C4B63_22g312 – Phosphoglycerate kinase in Trypanosoma cruzi [A0A2V2VLY5]

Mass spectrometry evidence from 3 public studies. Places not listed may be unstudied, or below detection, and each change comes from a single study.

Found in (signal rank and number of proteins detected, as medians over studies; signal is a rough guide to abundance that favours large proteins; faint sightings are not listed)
cultured cells (Trypanosoma cruzi with Rattus norvegicus): #24 of 3100 (1 study)
trypomastigotes: #37 of 2300 (1 study)
cultured cells: #59 of 3200 (1 study)

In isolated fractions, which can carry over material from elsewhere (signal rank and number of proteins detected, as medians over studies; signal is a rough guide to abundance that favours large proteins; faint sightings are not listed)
cultured cells, soluble fraction: #99 of 2000 (1 study)

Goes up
Trypanosoma cruzi Sylvio X10 metacyclic trypomastigotes purified from culture vs Trypanosoma cruzi Sylvio X10 epimastigotes from axenic culture; metacyclic trypomastigotes vs epimastigotes: 1.5x (n=4)
Trypanosoma cruzi Sylvio X10 amastigotes purified from infected H9-C2 cardiomyocyte cultures vs Trypanosoma cruzi Sylvio X10 epimastigotes from axenic culture; amastigotes vs epimastigotes: 1.5x (n=4)
Trypanosoma cruzi Sylvio X10 cell culture-derived trypomastigotes from infected H9-C2 cardiomyocyte cultures vs Trypanosoma cruzi Sylvio X10 epimastigotes from axenic culture; cell-derived trypomastigotes vs epimastigotes: 2.6x (n=4)